# Ovis aries JEQ12_014360 (IF rod domain-containing protein) [A0A836A7W4]

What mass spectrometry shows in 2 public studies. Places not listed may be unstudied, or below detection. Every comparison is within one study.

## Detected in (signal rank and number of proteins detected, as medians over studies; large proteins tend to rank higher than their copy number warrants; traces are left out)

  liver: rank 2500 of 4800 (1 study)

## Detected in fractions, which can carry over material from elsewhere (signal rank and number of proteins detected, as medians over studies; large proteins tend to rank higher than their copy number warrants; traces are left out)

  amniotic epithelial cells, microvesicle-depleted culture medium: rank 30 of 2100 (1 study)
  amniotic epithelial cells, culture medium: rank 65 of 2400 (1 study)